Title: RAC1, Rac family small GTPase 1, Oryctolagus cuniculus

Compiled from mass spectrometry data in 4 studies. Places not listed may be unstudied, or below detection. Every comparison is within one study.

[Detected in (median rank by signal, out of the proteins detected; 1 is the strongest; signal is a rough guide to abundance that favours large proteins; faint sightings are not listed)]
seminal plasma	#120 of 460 (1 study)
liver (Oryctolagus cuniculus with Rabbit haemorrhagic disease virus)	#370 of 1200 (1 study)
liver	#490 of 1100 (1 study)
heart left ventricle	#1700 of 4300 (1 study)

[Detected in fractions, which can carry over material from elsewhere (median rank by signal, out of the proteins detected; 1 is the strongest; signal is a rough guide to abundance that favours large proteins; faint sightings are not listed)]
brain, extracellular vesicles	#260 of 1600 (1 study)